Title: hom2, Aspartate-semialdehyde dehydrogenase in Schizosaccharomyces pombe [P78780]

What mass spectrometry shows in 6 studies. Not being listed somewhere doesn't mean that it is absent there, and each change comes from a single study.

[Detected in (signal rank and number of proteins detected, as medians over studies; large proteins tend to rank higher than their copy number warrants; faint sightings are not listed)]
- cultured cells — no. 200 of 1800 (4 studies, 79 to 260)

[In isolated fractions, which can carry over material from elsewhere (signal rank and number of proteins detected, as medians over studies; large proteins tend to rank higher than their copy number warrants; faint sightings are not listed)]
- cultured cells, culture medium — no. 43 of 2800 (1 study)

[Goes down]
- fission yeast p41-nmt1:slp1 cells grown in EMM; thiamine (4 h, slp1 repression) vs 0 h: 1.5x (n=4)
- fission yeast p41-nmt1:slp1 cells grown in EMM; thiamine (5 h, slp1 repression) vs 0 h: 1.6x (n=4)
- fission yeast p41-nmt1:slp1 cells grown in EMM; thiamine (6 h, slp1 repression) vs 0 h: 2.6x (n=4)
- Schizosaccharomyces pombe whole-cell lysates; phosphate-free medium for 4 h vs before starvation: 1.4x
- Schizosaccharomyces pombe whole-cell lysates; phosphate-free medium for 8 h vs before starvation: 1.9x
- Schizosaccharomyces pombe whole-cell lysates; phosphate-free medium for 12 h vs before starvation: 2.1x
- Schizosaccharomyces pombe whole-cell lysates; phosphate-free medium for 24 h vs before starvation: 2.6x